# Homo sapiens TXNDC17 (Thioredoxin domain-containing protein 17) (entries 1 to 270 of 1080)

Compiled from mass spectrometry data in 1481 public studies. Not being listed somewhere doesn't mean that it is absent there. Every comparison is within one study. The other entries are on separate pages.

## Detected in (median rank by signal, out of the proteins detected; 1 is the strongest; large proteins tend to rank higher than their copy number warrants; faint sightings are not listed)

  germinal vesicle oocytes: no. 52 of 6000 (1 study)
  2-cell embryo: no. 53 of 6100 (1 study)
  blastocyst: no. 69 of 5800 (1 study)
  IMR-90 cells: no. 120 of 7500 (1 study)
  H441 cells: no. 120 of 7600 (3 studies, 100 to 780)
  MDA-MB-415 cells: no. 120 of 4000 (1 study)
  hESC-derived organoids: no. 180 of 7200 (1 study)
  cultured adipocytes: no. 160 of 6000 (1 study)
  skin organoid epidermis: no. 220 of 7100 (1 study)
  lymphoma cell lines: no. 260 of 9100 (1 study)
  cardiac endothelial cells: no. 250 of 8400 (1 study)
  limbal epithelial stem cells: no. 180 of 4100 (1 study)
  intestinal organoid monolayers (Homo sapiens with microbial community): no. 240 of 6300 (1 study)
  blood outgrowth endothelial cells: no. 280 of 8300 (1 study)
  H1299 cells: no. 270 of 7300 (3 studies, 200 to 360)
  bronchial epithelial cells (Homo sapiens with Severe acute respiratory syndrome-related coronavirus): no. 230 of 5400 (1 study)
  pancreatic cancer cell lines: no. 190 of 3500 (1 study)
  HCC1937 cells: no. 200 of 4100 (1 study)
  keratinocytes: no. 210 of 4100 (6 studies, 61 to 1000)
  prostate cancer organoids: no. 290 of 7100 (1 study)
  DU145 cells: no. 280 of 6200 (2 studies)
  liver endothelial cells: no. 330 of 8400 (1 study)
  bronchial epithelial cells (Homo sapiens with Severe acute respiratory syndrome coronavirus 2): no. 270 of 5400 (1 study)
  lung endothelial cells: no. 340 of 8500 (1 study)
  alveolar type 2 epithelial cells: no. 190 of 2600 (1 study)
  ES-2 cells: no. 260 of 4800 (1 study)
  kidney endothelial cells: no. 350 of 8500 (1 study)
  OVSAHO cells: no. 270 of 5000 (1 study)
  IGROV1 cells: no. 280 of 5200 (1 study)
  SK-MEL-2 cells: no. 320 of 6600 (1 study)
  OV81.2 cells: no. 340 of 7200 (1 study)
  endometrium: no. 250 of 4000 (1 study)
  brain endothelial cells: no. 370 of 8500 (1 study)
  bronchial epithelial cells: no. 250 of 3700 (3 studies, 240 to 740)
  KURAMOCHI cells: no. 300 of 5100 (1 study)
  stem cell-derived islets: no. 290 of 4700 (1 study)
  endothelial colony forming cells: no. 400 of 8300 (1 study)
  gingival crevicular fluid: no. 140 of 880 (1 study)
  BT40 cells: no. 310 of 4600 (1 study)
  organotypic epidermis: no. 380 of 6700 (1 study)
  HGEK-16 gingival keratinocytes (Homo sapiens with Aggregatibacter aphrophilus with Aggregatibacter actinomycetemcomitans): no. 270 of 3300 (1 study)
  HGEK-16 gingival keratinocytes (Homo sapiens with Aggregatibacter aphrophilus): no. 270 of 3300 (1 study)
  iPSC-derived midbrain dopaminergic neurons: no. 390 of 6800 (2 studies, 200 to 570)
  HGEK-16 gingival keratinocytes (Homo sapiens with Aggregatibacter actinomycetemcomitans): no. 270 of 3300 (1 study)
  NCI-H660 cells: no. 460 of 9500 (1 study)
  epithelial cells: no. 250 of 2900 (1 study)
  LNCaP cells: no. 370 of 6000 (7 studies, 140 to 2900)
  A375R cells: no. 370 of 5600 (1 study)
  tumor interstitial fluid: no. 180 of 1400 (2 studies, 110 to 250)
  Panc-1 cells: no. 370 of 5600 (8 studies, middle half 300 to 680)
  double-positive cells: no. 390 of 5800 (1 study)
  PANC-1 and stellate cell co-culture: no. 240 of 2200 (1 study)
  A2780 cells: no. 410 of 6100 (4 studies, 220 to 790)
  jejunal enterocytes: no. 410 of 6200 (1 study)
  QBI-293 cells: no. 440 of 7000 (1 study)
  MFM223 and MDA-MB-231 cells: no. 460 of 6900 (1 study)
  Flp-In 293 cells: no. 480 of 7700 (1 study)
  neurons: no. 420 of 5800 (1 study)
  neuroepithelial stem cells: no. 320 of 3200 (1 study)
  VL-17A cells: no. 450 of 6100 (1 study)
  epidermis of skin equivalent: no. 350 of 3700 (1 study)
  NCI-H2030 cells: no. 440 of 5600 (2 studies, 250 to 630)
  HGEK-16 gingival keratinocytes: no. 330 of 3100 (1 study)
  HMEC-1 cells: no. 340 of 3300 (1 study)
  medulloblastoma tumor: no. 550 of 8300 (1 study)
  jejunal enteroids: no. 490 of 6700 (1 study)
  LP-1 cells: no. 550 of 8100 (1 study)
  iPSC-derived dopaminergic neurons: no. 570 of 8800 (1 study)
  jejunal mucosa: no. 490 of 6400 (1 study)
  A375 cells: no. 450 of 5500 (15 studies, middle half 350 to 730)
  Huh7 cells (Homo sapiens with Poliovirus): no. 260 of 1800 (1 study)
  SCaBER cells: no. 450 of 5400 (1 study)
  bronchoalveolar lavage fluid: no. 270 of 1800 (3 studies, 260 to 490)
  HepaRG cells: no. 300 of 2200 (3 studies, 240 to 770)
  HEK293 Flp-In cells: no. 580 of 8400 (1 study)
  dermal interstitial fluid: no. 230 of 1300 (1 study)
  PC-3 cells: no. 510 of 6400 (9 studies, middle half 250 to 570)
  LPS141 cells: no. 530 of 6600 (1 study)
  DAOY cells: no. 500 of 5900 (2 studies, 450 to 550)
  AGS cells: no. 470 of 5300 (3 studies, 440 to 740)
  OPM-2 cells: no. 590 of 8100 (1 study)
  aortic smooth muscle cells: no. 480 of 5300 (1 study)
  seminal plasma: no. 180 of 780 (1 study)
  iPSC-derived macrophages: no. 450 of 4500 (4 studies, 340 to 1100)
  teratoma: no. 390 of 3400 (1 study)
  telencephalic organoids: no. 520 of 5900 (1 study)
  NIH:OVCAR-3 cells: no. 470 of 4900 (1 study)
  head and neck squamous cell carcinoma tumor: no. 640 of 9200 (1 study)
  articular chondrocytes: no. 570 of 7200 (1 study)
  tear fluid and conjunctival cells: no. 220 of 1100 (1 study)
  SH-SY5Y cells: no. 570 of 7100 (15 studies, middle half 450 to 1300)
  iPSC-derived myoblasts: no. 520 of 5700 (1 study)
  LUHMES cells: no. 470 of 4700 (2 studies, 430 to 510)
  hTERT RPE-1 cells: no. 580 of 7100 (3 studies, 540 to 3300)
  NLF cells: no. 410 of 3600 (1 study)
  iPSC-derived cardiomyocyte differentiation culture: no. 450 of 4400 (1 study)
  semen: no. 290 of 1800 (1 study)
  A431 cells: no. 540 of 6200 (4 studies, 460 to 1500)
  cholangiocytes: no. 600 of 7500 (1 study)
  gingival crevicular fluid (Homo sapiens with microbial community): no. 350 of 2500 (1 study)
  anus: no. 360 of 2600 (1 study)
  pancreatic cancer cells: no. 560 of 6300 (3 studies, 470 to 2100)
  mature monocyte-derived dendritic cells (Homo sapiens with human herpesvirus 1): no. 430 of 3800 (1 study)
  HaCaT cells: no. 340 of 2300 (10 studies, middle half 280 to 400)
  HBEC3-KT cells: no. 480 of 4600 (1 study)
  22Rv1 cells: no. 510 of 5100 (9 studies, middle half 320 to 1100)
  Huh7 cells (Homo sapiens with Zika virus): no. 310 of 1800 (1 study)
  microglia: no. 620 of 7200 (1 study)
  SW620 cells: no. 520 of 5000 (6 studies, 200 to 1500)
  monocyte-derived mature dendritic cells (Homo sapiens with Human alphaherpesvirus 1): no. 460 of 3900 (1 study)
  mature monocyte-derived dendritic cells (Homo sapiens with human herpesvirus 2): no. 460 of 3800 (1 study)
  lung adenocarcinoma cells: no. 560 of 5600 (3 studies, 470 to 620)
  monocyte-derived mature dendritic cells (Homo sapiens with Human alphaherpesvirus 2): no. 460 of 3900 (1 study)
  pancreatic ductal adenocarcinoma cells: no. 280 of 1400 (1 study)
  RCC4 cells: no. 600 of 6300 (1 study)
  primary hepatocytes: no. 530 of 4900 (3 studies, 510 to 910)
  pancreatic ductal adenocarcinoma xenograft (Homo sapiens with Mus musculus): no. 400 of 2800 (1 study)
  vagina (microbial community with Homo sapiens): no. 180 of 520 (1 study)
  NCI-H1975 cells: no. 570 of 5500 (2 studies, 390 to 750)
  HUVEC: no. 620 of 6300 (6 studies, 340 to 1300)
  MV4-11 cells: no. 620 of 6300 (6 studies, 390 to 1500)
  motor cortex: no. 430 of 3000 (1 study)
  RPMI-8226 cells: no. 550 of 4900 (3 studies, 510 to 1600)
  EBC-1 cells: no. 560 of 5000 (2 studies, 550 to 560)
  pluripotent stem cells: no. 590 of 5600 (1 study)
  UMRC-2 cells: no. 390 of 2400 (1 study)
  N/TERT keratinocytes: no. 540 of 4700 (1 study)
  monocyte-derived mature dendritic cells: no. 490 of 3900 (1 study)
  colon goblet cells: no. 650 of 6800 (1 study)
  SW480 cells: no. 640 of 6500 (9 studies, middle half 420 to 1300)
  HAP1 cells: no. 670 of 7000 (11 studies, middle half 460 to 1400)
  MEG-01 cells: no. 690 of 7300 (2 studies, 510 to 870)
  melanoma: no. 690 of 7300 (3 studies, 360 to 3200)
  skin tumor: no. 660 of 6500 (1 study)
  mammary xenograft tumor (Homo sapiens with Mus musculus): no. 740 of 8100 (1 study)
  oral squamous cell carcinoma: no. 560 of 4600 (1 study)
  dental pulp stem cells: no. 550 of 4400 (1 study)
  intrahepatic cholangiocarcinoma cell lines: no. 430 of 2700 (1 study)
  urinary bladder: no. 460 of 3100 (2 studies, 190 to 730)
  brain microvascular endothelial cells: no. 590 of 4900 (5 studies, 550 to 710)
  cytotrophoblast progenitor cells: no. 450 of 2900 (1 study)
  SK-N-BE(2)-C cells: no. 580 of 4700 (1 study)
  BxPC-3 cells: no. 490 of 3300 (3 studies, 480 to 710)
  HUVEC-CS cells: no. 660 of 5900 (1 study)
  SW1463 cells: no. 790 of 8600 (1 study)
  iPSC-derived midbrain progenitor cells: no. 700 of 6700 (1 study)
  JSQ-3 cells: no. 490 of 3300 (1 study)
  blood: no. 400 of 2200 (2 studies, 380 to 420)
  mobilized peripheral blood CD34+ cells: no. 790 of 8300 (1 study)
  Jurkat cells: no. 670 of 5900 (18 studies, middle half 360 to 890)
  tear fluid: no. 430 of 2400 (7 studies, 130 to 1000)
  patient-derived glioblastoma cells: no. 560 of 4100 (1 study)
  A549-ACE2 cells (Homo sapiens with Severe acute respiratory syndrome coronavirus 2): no. 650 of 5400 (2 studies, 600 to 690)
  B-ALL cells: no. 380 of 1800 (1 study)
  neural progenitor cells: no. 560 of 4000 (6 studies, 410 to 900)
  colorectal adenoma: no. 640 of 5200 (2 studies, 640 to 650)
  liver metastasis: no. 750 of 7000 (1 study)
  pancreatic β-like cell spheroids: no. 440 of 2400 (1 study)
  A549 cells: no. 710 of 6200 (30 studies, middle half 390 to 1000)
  medulloblastoma: no. 790 of 7700 (2 studies, 530 to 1100)
  choroid plexus organoids: no. 720 of 6300 (1 study)
  ocular surface: no. 370 of 1600 (1 study)
  chronic lymphocytic leukemia cells: no. 570 of 3800 (3 studies, 340 to 1200)
  NT2-D1 cells: no. 640 of 4800 (1 study)
  HT-29 cells: no. 790 of 7100 (6 studies, 420 to 2700)
  OMM2.5 cells: no. 540 of 3400 (1 study)
  olfactory neuroepithelial cells: no. 500 of 2900 (1 study)
  iPSC-derived cardiomyocytes: no. 730 of 6100 (6 studies, 580 to 1100)
  nasal epithelium ALI culture (Homo sapiens with Severe acute respiratory syndrome coronavirus 2): no. 620 of 4300 (1 study)
  143B cells: no. 630 of 4500 (1 study)
  BJ-5ta cells: no. 750 of 6400 (1 study)
  colon organoids: no. 540 of 3300 (3 studies, 340 to 720)
  medulla oblongata: no. 510 of 2900 (1 study)
  kidney tubules: no. 670 of 5000 (1 study)
  CHLA-266 cells: no. 500 of 2700 (1 study)
  meningioma: no. 440 of 2100 (1 study)
  MIA PaCa-2 cells: no. 680 of 5100 (13 studies, middle half 580 to 1300)
  U251 cells: no. 700 of 5400 (3 studies, 570 to 720)
  BEAS-2B cells: no. 680 of 5100 (2 studies, 680 to 690)
  MCF10A cells: no. 650 of 4500 (10 studies, middle half 410 to 970)
  NCH82 cells: no. 490 of 2600 (1 study)
  leukemic stem/progenitor cells: no. 860 of 7800 (1 study)
  LS180 cells: no. 1000 of 11000 (1 study)
  A549-ACE2 cells: no. 710 of 5400 (2 studies, 650 to 780)
  A549-ACE2 cells (Homo sapiens with Severe acute respiratory syndrome-related coronavirus): no. 740 of 5700 (1 study)
  triple-negative breast cancer cells: no. 470 of 2300 (1 study)
  mature monocyte-derived dendritic cells: no. 610 of 3800 (1 study)
  nasal epithelium ALI culture: no. 650 of 4300 (1 study)
  pancreatic islets: no. 680 of 4700 (3 studies, 610 to 1100)
  prostate tumor orthograft (Homo sapiens with Mus musculus): no. 540 of 3000 (1 study)
  skeletal muscle interstitial fluid: no. 200 of 380 (1 study)
  HFF-1 cells: no. 690 of 4700 (4 studies, 230 to 1800)
  coronary artery endothelial cells: no. 630 of 3900 (4 studies, 140 to 1600)
  induced pluripotent stem cells: no. 840 of 7000 (20 studies, middle half 520 to 1400)
  iPSC-derived neurons: no. 820 of 6800 (6 studies, 400 to 1500)
  SQ20B cells: no. 570 of 3200 (1 study)
  subcutaneous adipose tissue: no. 630 of 3900 (3 studies, 500 to 1000)
  SD-1 cells: no. 760 of 5700 (1 study)
  spleen: no. 580 of 3200 (1 study)
  CaOV3 cells: no. 720 of 5000 (1 study)
  stratum corneum: no. 600 of 3500 (1 study)
  Hs68 cells: no. 340 of 1200 (1 study)
  glomeruli: no. 630 of 3800 (2 studies, 450 to 810)
  Huh7 cells (Homo sapiens with Dengue virus): no. 440 of 1800 (1 study)
  HCT-15 cells: no. 780 of 5900 (2 studies, 260 to 1300)
  Ramos cells: no. 690 of 4500 (5 studies, 520 to 1300)
  HMC3 cells: no. 920 of 8100 (2 studies, 460 to 1400)
  low-grade serous ovarian carcinoma cell lines: no. 760 of 5500 (1 study)
  melanoma tumor: no. 540 of 2700 (1 study)
  saliva: no. 290 of 810 (8 studies, middle half 220 to 340)
  aortic endothelial cells: no. 810 of 6100 (2 studies, 340 to 1300)
  AsPC-1 cells: no. 660 of 4000 (3 studies, 640 to 1000)
  differentiated SH-SY5Y cells: no. 380 of 1300 (1 study)
  MCF7 cells: no. 680 of 4200 (36 studies, middle half 420 to 1200)
  LGG275 astrocytoma cells: no. 760 of 5300 (1 study)
  A549 cells (Homo sapiens with Influenza A virus): no. 880 of 7100 (4 studies, 340 to 5100)
  HPDE cells: no. 530 of 2500 (1 study)
  dermal fibroblasts: no. 750 of 5000 (9 studies, middle half 640 to 1300)
  astrocytes: no. 670 of 4000 (3 studies, 340 to 2400)
  UM-UC-3 cells: no. 690 of 4100 (2 studies, 580 to 800)
  ChiPS4 cells: no. 660 of 3900 (1 study)
  K562 cells: no. 830 of 5900 (23 studies, middle half 540 to 1400)
  SK-BR-3 cells: no. 800 of 5600 (3 studies, 140 to 1900)
  Huh7 xenograft tumor (Homo sapiens with Mus musculus): no. 720 of 4400 (1 study)
  colorectal cancer organoids: no. 740 of 4600 (4 studies, 510 to 1700)
  BLM cells: no. 960 of 7700 (1 study)
  substantia nigra: no. 760 of 4800 (3 studies, 560 to 1100)
  HEK293A cells: no. 730 of 4400 (1 study)
  HEK293 cells: no. 820 of 5500 (52 studies, middle half 550 to 1100)
  mesenchymal stem cells: no. 880 of 6300 (3 studies, 780 to 1500)
  iPSC-derived endothelial cells: no. 910 of 6700 (1 study)
  HEK293T cells: no. 810 of 5300 (46 studies, middle half 570 to 1400)
  LS1034 cells: no. 990 of 7900 (1 study)
  RD cells: no. 980 of 7700 (2 studies, 350 to 1600)
  NCI-H23 cells: no. 830 of 5400 (2 studies, 660 to 990)
  testicular peritubular cells: no. 570 of 2600 (2 studies, 470 to 670)
  glioblastoma primary cells: no. 640 of 3200 (1 study)
  trophectoderm-like cells: no. 1100 of 8600 (1 study)
  ABC-1 cells: no. 660 of 3300 (1 study)
  aortic valve: no. 710 of 3800 (1 study)
  bone marrow mesenchymal progenitor cells: no. 670 of 3500 (1 study)
  BeWo b30 cells: no. 730 of 4000 (1 study)
  induced neurons: no. 880 of 5900 (5 studies, 280 to 2200)
  ECRF24 cells: no. 660 of 3300 (1 study)
  sperm: no. 660 of 3300 (8 studies, middle half 490 to 1100)
  cardiac fibroblasts: no. 650 of 3200 (2 studies, 490 to 820)
  OCI cells: no. 620 of 2900 (1 study)
  UT-7 cells: no. 880 of 5900 (1 study)
  SK-OV-3 cells: no. 680 of 3400 (6 studies, 240 to 1700)
  skin fibroblasts: no. 740 of 4100 (8 studies, middle half 500 to 960)
  lentoid bodies: no. 1100 of 8700 (1 study)
  hepatic progenitor cells: no. 680 of 3400 (1 study)
  esophageal epithelium: no. 580 of 2500 (1 study)
  white matter: no. 700 of 3600 (3 studies, 530 to 2700)
  NCI-H838 cells: no. 660 of 3100 (1 study)
  DLD-1 cells: no. 760 of 4200 (8 studies, middle half 650 to 850)
  NB1 cells: no. 1100 of 8300 (2 studies, 500 to 1700)
  NBL-S cells: no. 740 of 3900 (1 study)
  CCRF-CEM cells: no. 720 of 3600 (1 study)
  oocytes: no. 520 of 1900 (1 study)
  Caki-2 cells: no. 540 of 2100 (2 studies, 530 to 560)
  LS174T cells: no. 820 of 4700 (2 studies, 760 to 880)
  H4 neuroglioma cells: no. 700 of 3500 (1 study)
  NT2 cells: no. 940 of 6100 (2 studies, 840 to 1000)
  AML cells: no. 930 of 6000 (3 studies, 420 to 1900)
  EGI-1 cells: no. 920 of 5800 (1 study)
  HepG2 cells: no. 920 of 5800 (21 studies, middle half 680 to 1100)
  U-87 MG cells: no. 870 of 5200 (4 studies, 790 to 1200)
  HEL92.1.7 cells: no. 930 of 5800 (1 study)
  ACHN cells: no. 710 of 3400 (1 study)